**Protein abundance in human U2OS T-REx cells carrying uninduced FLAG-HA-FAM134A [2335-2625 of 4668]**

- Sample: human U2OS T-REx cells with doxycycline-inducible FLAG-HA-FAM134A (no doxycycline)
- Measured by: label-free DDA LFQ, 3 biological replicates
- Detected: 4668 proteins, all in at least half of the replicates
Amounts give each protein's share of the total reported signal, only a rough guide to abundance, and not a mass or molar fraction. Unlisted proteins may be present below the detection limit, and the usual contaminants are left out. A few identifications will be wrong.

gene_name	protein_name	amount (ppm)
KIF3A	Kinesin-like protein KIF3A	29
RANBP10	Ran-binding protein 10	29
RTCA	RNA 3'-terminal phosphate cyclase	29
SDAD1	Protein SDA1 homolog	29
COQ8B	Atypical kinase COQ8B, mitochondrial	29
AACS	Acetoacetyl-CoA synthetase	29
DCP1B	mRNA-decapping enzyme 1B	29
MRPL27	Large ribosomal subunit protein bL27m	29
ERGIC3	Endoplasmic reticulum-Golgi intermediate compartment protein 3	29
PON2	Serum paraoxonase/arylesterase 2	29
GGA2	ADP-ribosylation factor-binding protein GGA2	29
DEK	Protein DEK	29
MRPL38	Large ribosomal subunit protein mL38	29
EXOSC2	Exosome complex component RRP4	29
MEPCE	7SK snRNA methylphosphate capping enzyme	29
POLR3C	DNA-directed RNA polymerase III subunit RPC3	29
EXOSC10	Exosome complex component 10	29
GINS1	DNA replication complex GINS protein PSF1	29
TXN2	Thioredoxin, mitochondrial	29
TTC27	Tetratricopeptide repeat protein 27	29
SOAT1	Sterol O-acyltransferase 1	29
TBC1D13	TBC1 domain family member 13	28
NUP43	Nucleoporin Nup43	28
ARPC5L	Actin-related protein 2/3 complex subunit 5-like protein	28
SMARCD2	SWI/SNF-related matrix-associated actin-dependent regulator of chromatin subfamily D member 2	28
CDC42EP4	Cdc42 effector protein 4	28
DCTD	Deoxycytidylate deaminase	28
ASMTL	Probable bifunctional dTTP/UTP pyrophosphatase/methyltransferase protein	28
TIMM23/TIMM23B	Mitochondrial import inner membrane translocase subunit Tim23	28
ARMC1	Armadillo repeat-containing protein 1	28
RRBP1	Ribosome-binding protein 1	28
SMAP1	Stromal membrane-associated protein 1	28
PRPF31	U4/U6 small nuclear ribonucleoprotein Prp31	28
TRIM32	E3 ubiquitin-protein ligase TRIM32	28
PTPN12	Tyrosine-protein phosphatase non-receptor type 12	28
AAR2	Protein AAR2 homolog	28
FECH	Ferrochelatase, mitochondrial	28
VDAC3	Non-selective voltage-gated ion channel VDAC3	28
DYNLRB1/DYNLRB2	Dynein light chain roadblock-type 1	28
AAMP	Angio-associated migratory cell protein	28
TTI1	TELO2-interacting protein 1 homolog	28
CTSZ	Cathepsin Z	28
DERA	Deoxyribose-phosphate aldolase	28
CCZ1/CCZ1B	Vacuolar fusion protein CCZ1 homolog	28
NT5C	5'(3')-deoxyribonucleotidase, cytosolic type	28
PPP4C	Serine/threonine-protein phosphatase 4 catalytic subunit	28
WFS1	Wolframin	28
ARFGEF2	Brefeldin A-inhibited guanine nucleotide-exchange protein 2	28
DPP9	Dipeptidyl peptidase 9	28
SPTLC2	Serine palmitoyltransferase 2	28
SNRNP40	U5 small nuclear ribonucleoprotein 40 kDa protein	28
ATP6V1D	V-type proton ATPase subunit D	28
ADD3	Gamma-adducin	28
LAMTOR1	Ragulator complex protein LAMTOR1	28
SMG1	Serine/threonine-protein kinase SMG1	28
DDX27	Probable ATP-dependent RNA helicase DDX27	28
RNASEH2A	Ribonuclease H2 subunit A	28
PDXDC1	Pyridoxal-dependent decarboxylase domain-containing protein 1	27
OTULIN	Ubiquitin thioesterase otulin	27
CDK5RAP3	CDK5 regulatory subunit-associated protein 3	27
MMUT	Methylmalonyl-CoA mutase, mitochondrial	27
ARFGAP3	ADP-ribosylation factor GTPase-activating protein 3	27
ABHD11	sn-1-specific diacylglycerol lipase ABHD11	27
EXOC8	Exocyst complex component 8	27
ELAVL1	ELAV-like protein 1	27
SERPINB1	Leukocyte elastase inhibitor	27
USP10	Ubiquitin carboxyl-terminal hydrolase 10	27
ARMCX3	Armadillo repeat-containing X-linked protein 3	27
VTI1B	Vesicle transport through interaction with t-SNAREs homolog 1B	27
GLRX5	Glutaredoxin-related protein 5, mitochondrial	27
DCUN1D5	DCN1-like protein 5	27
NUP58	Nucleoporin p58/p45	27
SEC14L2	SEC14-like protein 2	27
SEC61G	Protein transport protein Sec61 subunit gamma	27
HDAC1	Histone deacetylase 1	27
UPP1	Uridine phosphorylase 1	27
CEP192	Centrosomal protein of 192 kDa	27
GTF2E2	Transcription initiation factor IIE subunit beta	27
PEX5	Peroxisomal targeting signal 1 receptor	27
MOCS2	Molybdopterin synthase catalytic subunit	27
GTF2E1	General transcription factor IIE subunit 1	27
RHOT1	Mitochondrial Rho GTPase 1	27
NF1	Neurofibromin	27
ARMC8	Armadillo repeat-containing protein 8	27
GMDS	GDP-mannose 4,6 dehydratase	27
TRMT61A	tRNA (adenine(58)-N(1))-methyltransferase catalytic subunit TRMT61A	27
CLPB	Mitochondrial disaggregase	27
RAD21	Double-strand-break repair protein rad21 homolog	27
SACS	Sacsin	27
TRNT1	CCA tRNA nucleotidyltransferase 1, mitochondrial	27
EMC7	Endoplasmic reticulum membrane protein complex subunit 7	27
HEATR5B	HEAT repeat-containing protein 5B	27
PC	Pyruvate carboxylase, mitochondrial	27
SMARCB1	SWI/SNF-related matrix-associated actin-dependent regulator of chromatin subfamily B member 1	27
SQLE	Squalene monooxygenase	27
DCTN6	Dynactin subunit 6	26
HSPA14	Heat shock 70 kDa protein 14	26
WAPL	Wings apart-like protein homolog	26
SLAIN2	SLAIN motif-containing protein 2	26
MCAT	Malonyl-CoA-acyl carrier protein transacylase, mitochondrial	26
DDI2	Protein DDI1 homolog 2	26
ADD1	Alpha-adducin	26
GCC2	GRIP and coiled-coil domain-containing protein 2	26
CRNKL1	Crooked neck-like protein 1	26
EXOSC6	Exosome complex component MTR3	26
ECH1	Delta(3,5)-Delta(2,4)-dienoyl-CoA isomerase, mitochondrial	26
IDH3G	Isocitrate dehydrogenase [NAD] subunit gamma, mitochondrial	26
ZPR1	Zinc finger protein ZPR1	26
NEDD4	E3 ubiquitin-protein ligase NEDD4	26
WDR43	WD repeat-containing protein 43	26
AMDHD2	N-acetylglucosamine-6-phosphate deacetylase	26
PRPS2	Ribose-phosphate pyrophosphokinase 2	26
GRIPAP1	GRIP1-associated protein 1	26
GLMN	Glomulin	26
GNAI3	Guanine nucleotide-binding protein G(i) subunit alpha-3	26
FAF2	FAS-associated factor 2	26
PPM1B	Protein phosphatase 1B	26
SCO1	Protein SCO1 homolog, mitochondrial	26
EIF4E2	Eukaryotic translation initiation factor 4E type 2	26
POLR1C	DNA-directed RNA polymerases I and III subunit RPAC1	26
PSME4	Proteasome activator complex subunit 4	26
SRGAP2/SRGAP2B	SLIT-ROBO Rho GTPase-activating protein 2	26
TPRKB	EKC/KEOPS complex subunit TPRKB	26
WIPI2	WD repeat domain phosphoinositide-interacting protein 2	26
GNG12	Guanine nucleotide-binding protein G(I)/G(S)/G(O) subunit gamma-12	26
CAPZA2	F-actin-capping protein subunit alpha-2	26
KIF1B	Kinesin-like protein KIF1B	26
COQ9	Ubiquinone biosynthesis protein COQ9, mitochondrial	26
OSBPL10	Oxysterol-binding protein-related protein 10	26
UCK2	Uridine-cytidine kinase 2	26
QSOX2	Sulfhydryl oxidase 2	26
INTS9	Integrator complex subunit 9	26
IRF2BP2	Interferon regulatory factor 2-binding protein 2	26
SDSL	Serine dehydratase-like	26
VPS33A	Vacuolar protein sorting-associated protein 33A	26
AAK1	AP2-associated protein kinase 1	26
XAB2	Pre-mRNA-splicing factor SYF1	25
CMSS1	Protein CMSS1	25
RFC1	Replication factor C subunit 1	25
MRPS18A	Large ribosomal subunit protein mL66	25
HAGH	Hydroxyacylglutathione hydrolase, mitochondrial	25
NUCKS1	Nuclear ubiquitous casein and cyclin-dependent kinase substrate 1	25
STAT2	Signal transducer and activator of transcription 2	25
PARD3	Partitioning defective 3 homolog	25
ARHGAP17	Rho GTPase-activating protein 17	25
GOLGA4	Golgin subfamily A member 4	25
NFS1	Cysteine desulfurase	25
GNA13	Guanine nucleotide-binding protein subunit alpha-13	25
INTS13	Integrator complex subunit 13	25
ZFPL1	Zinc finger protein-like 1	25
CLNS1A	Methylosome subunit pICln	25
PREPL	Prolyl endopeptidase-like	25
SAR1B	Small COPII coat GTPase SAR1B	25
EXOSC5	Exosome complex component RRP46	25
SMAD3	Mothers against decapentaplegic homolog 3	25
HIKESHI	Protein Hikeshi	25
CHML	Rab proteins geranylgeranyltransferase component A 2	25
WASH3P/WASH2P/WASHC1/…	Putative WAS protein family homolog 3	25
HDAC7	Histone deacetylase 7	25
DIS3L2	DIS3-like exonuclease 2	25
GATAD2B	Transcriptional repressor p66-beta	25
LARP4	La-related protein 4	25
DNAJC19	Mitochondrial import inner membrane translocase subunit TIM14	25
GATD1	Glutamine amidotransferase-like class 1 domain-containing protein 1	25
DBR1	Lariat debranching enzyme	25
SH3KBP1	SH3 domain-containing kinase-binding protein 1	25
WRAP53	Telomerase Cajal body protein 1	25
PKP2	Plakophilin-2	25
PARVG	Gamma-parvin	24
PAPOLA	Poly(A) polymerase alpha	24
WASHC5	WASH complex subunit 5	24
RDH14	Retinol dehydrogenase 14	24
ANKRD52	Serine/threonine-protein phosphatase 6 regulatory ankyrin repeat subunit C	24
CEP170	Centrosomal protein of 170 kDa	24
SRA1	Steroid receptor RNA activator 1	24
FN3KRP	Ketosamine-3-kinase	24
GRN	Progranulin	24
PTER	N-acetyltaurine hydrolase	24
EIF1AD	Probable RNA-binding protein EIF1AD	24
PHF6	PHD finger protein 6	24
RBBP5	Retinoblastoma-binding protein 5	24
NUFIP2	FMR1-interacting protein NUFIP2	24
SPECC1L	Cytospin-A	24
STX7	Syntaxin-7	24
TNPO2	Transportin-2	24
MGME1	Mitochondrial genome maintenance exonuclease 1	24
TRIM21	E3 ubiquitin-protein ligase TRIM21	24
GOLGA2	Golgin subfamily A member 2	24
GOLGA3	Golgin subfamily A member 3	24
PIGS	GPI-anchor transamidase component PIGS	24
ACSL1	Long-chain-fatty-acid--CoA ligase 1	24
ALDH3A2	Aldehyde dehydrogenase family 3 member A2	24
NUP205	Nuclear pore complex protein Nup205	24
EXOC6B	Exocyst complex component 6B	24
RIPK1	Receptor-interacting serine/threonine-protein kinase 1	24
RIPOR1	Rho family-interacting cell polarization regulator 1	24
LAMP2	Lysosome-associated membrane glycoprotein 2	24
ZC3H4	Zinc finger CCCH domain-containing protein 4	24
KGD4	Alpha-ketoglutarate dehydrogenase component 4	24
SBNO1	Protein strawberry notch homolog 1	24
NDUFS2	NADH dehydrogenase [ubiquinone] iron-sulfur protein 2, mitochondrial	23
RPAP1	RNA polymerase II-associated protein 1	23
GGA3	ADP-ribosylation factor-binding protein GGA3	23
ADA	Adenosine deaminase	23
GLA	Alpha-galactosidase A	23
SUPV3L1	ATP-dependent RNA helicase SUPV3L1, mitochondrial	23
PDCD10	Programmed cell death protein 10	23
PACSIN3	Protein kinase C and casein kinase substrate in neurons protein 3	23
YES1	Tyrosine-protein kinase Yes	23
TMEM263	Transmembrane protein 263	23
KCMF1	E3 ubiquitin-protein ligase KCMF1	23
TIMM8A	Mitochondrial import inner membrane translocase subunit Tim8 A	23
ABCB7	Iron-sulfur clusters transporter ABCB7, mitochondrial	23
PDCD2L	Programmed cell death protein 2-like	23
MYO9A	Unconventional myosin-IXa	23
HSPE1-MOB4	10 kDa heat shock protein, mitochondrial	23
PHKA1	Phosphorylase b kinase regulatory subunit alpha, skeletal muscle isoform	23
COX5B	Cytochrome c oxidase subunit 5B, mitochondrial	23
MAPRE3	Microtubule-associated protein RP/EB family member 3	23
KIF21A	Kinesin-like protein KIF21A	23
UBFD1	Ubiquitin domain-containing protein UBFD1	23
TLK2	Serine/threonine-protein kinase tousled-like 2	23
ELMO2	Engulfment and cell motility protein 2	23
LRP1	Prolow-density lipoprotein receptor-related protein 1	23
TM9SF2	Transmembrane 9 superfamily member 2	23
NACC1	Nucleus accumbens-associated protein 1	23
MBD3	Methyl-CpG-binding domain protein 3	23
AMPH	Amphiphysin	23
TBC1D23	TBC1 domain family member 23	23
ZWILCH	Protein zwilch homolog	23
GCDH	Glutaryl-CoA dehydrogenase, mitochondrial	23
EPS15L1	Epidermal growth factor receptor substrate 15-like 1	23
TAOK1	Serine/threonine-protein kinase TAO1	23
NECTIN2	Nectin-2	23
VAMP3	Vesicle-associated membrane protein 3	23
ISOC2	Isochorismatase domain-containing protein 2	22
METTL1	tRNA (guanine-N(7)-)-methyltransferase	22
VPS52	Vacuolar protein sorting-associated protein 52 homolog	22
BUB1B	Mitotic checkpoint serine/threonine-protein kinase BUB1 beta	22
FNBP1	Formin-binding protein 1	22
AP3S1	AP-3 complex subunit sigma-1	22
ARPC1A	Actin-related protein 2/3 complex subunit 1A	22
RAI14	Ankycorbin	22
RNF213	E3 ubiquitin-protein ligase RNF213	22
SPATS2L	SPATS2-like protein	22
EIF2D	Eukaryotic translation initiation factor 2D	22
RAB11FIP5	Rab11 family-interacting protein 5	22
TJP1	Tight junction protein 1	22
HZGJ	Dynein axonemal assembly factor 10	22
MRPL48	Large ribosomal subunit protein mL48	22
RBBP9	Serine hydrolase RBBP9	22
GET4	Golgi to ER traffic protein 4 homolog	22
LAMC1	Laminin subunit gamma-1	22
PPIL3	Peptidyl-prolyl cis-trans isomerase-like 3	22
MEAK7	MTOR-associated protein MEAK7	22
DHX16	Pre-mRNA-splicing factor ATP-dependent RNA helicase DHX16	22
DPF2	Zinc finger protein ubi-d4	22
HEXB	Beta-hexosaminidase subunit beta	22
PM20D2	Xaa-Arg dipeptidase	22
GSPT2	Eukaryotic peptide chain release factor GTP-binding subunit ERF3B	22
TIMM9	Mitochondrial import inner membrane translocase subunit Tim9	22
TBL2	Transducin beta-like protein 2	22
MED15	Mediator of RNA polymerase II transcription subunit 15	22
PAIP2	Polyadenylate-binding protein-interacting protein 2	22
MIX23	Protein MIX23	22
KDM1A	Lysine-specific histone demethylase 1A	22
TACC1	Transforming acidic coiled-coil-containing protein 1	22
NDUFS8	NADH dehydrogenase [ubiquinone] iron-sulfur protein 8, mitochondrial	22
CPPED1	Serine/threonine-protein phosphatase CPPED1	22
HINT2	Adenosine 5'-monophosphoramidase HINT2	22
SERPINB8	Serpin B8	22
POP1	Ribonucleases P/MRP protein subunit POP1	22
SAP30BP	SAP30-binding protein	21
MNAT1	CDK-activating kinase assembly factor MAT1	21
RPS6KB1	Ribosomal protein S6 kinase beta-1	21
HNRNPLL	Heterogeneous nuclear ribonucleoprotein L-like	21
GOPC	Golgi-associated PDZ and coiled-coil motif-containing protein	21
RNF2	E3 ubiquitin-protein ligase RING2	21
NDUFB6	NADH dehydrogenase [ubiquinone] 1 beta subcomplex subunit 6	21
RCN3	Reticulocalbin-3	21
NDUFB10	NADH dehydrogenase [ubiquinone] 1 beta subcomplex subunit 10	21
DHODH	Dihydroorotate dehydrogenase (quinone), mitochondrial	21
ITSN2	Intersectin-2	21
CHM	Rab proteins geranylgeranyltransferase component A 1	21
SKA3	Spindle and kinetochore-associated protein 3	21
STAM2	Signal transducing adapter molecule 2	21
SEC24A	Protein transport protein Sec24A	21
BABAM2	BRISC and BRCA1-A complex member 2	21
COX17	Cytochrome c oxidase copper chaperone	21
GLTP	Glycolipid transfer protein	21
CPT2	Carnitine O-palmitoyltransferase 2, mitochondrial	21